PF3D7_1111300 Protein transport protein BOS1, putative, Plasmodium falciparum [Q8IIP9]

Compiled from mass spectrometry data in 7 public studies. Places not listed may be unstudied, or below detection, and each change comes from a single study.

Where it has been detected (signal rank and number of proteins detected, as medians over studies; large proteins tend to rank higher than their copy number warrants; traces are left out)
  gametocytes; rank 900 of 4300 (1 study)
  cultured cells (Plasmodium falciparum with Homo sapiens); rank 1200 of 2500 (1 study)
  cultured cells; rank 1800 of 3800 (2 studies, 1100 to 2400)
  asexual blood stage (Plasmodium falciparum with Homo sapiens); rank 2900 of 5900 (1 study)

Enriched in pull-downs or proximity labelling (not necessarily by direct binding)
  rapalog vs no rapalog (C-terminal miniTurbo) [streptavidin pull-downs from asynchronous blood-stage Plasmodium falciparum parasites with endogenously tagged AP1 mu subunit and C-terminally fused miniTurbo]: 2.3× (n=2)
  rapalog vs no rapalog (N-terminal miniTurbo) [streptavidin pull-downs from asynchronous blood-stage Plasmodium falciparum parasites with endogenously tagged AP1 mu subunit and N-terminally fused miniTurbo]: 2.7× (n=2)
  rapalog-induced miniTurbo recruitment to PfVAP vs no rapalog [streptavidin pull-downs from Plasmodium falciparum 3D7 blood-stage parasites expressing 2xFKBP-PfVAP and FRB-miniTurbo]: 2.7× (n=3)
  PhIL1-BirA-GFP with biotin vs wild-type 3D7 with biotin [streptavidin pull-downs from Plasmodium falciparum PfPhIL1-BirA-GFP blood-stage parasites vs streptavidin pull-downs from Plasmodium falciparum 3D7 blood-stage parasites]: 4.3× (n=2)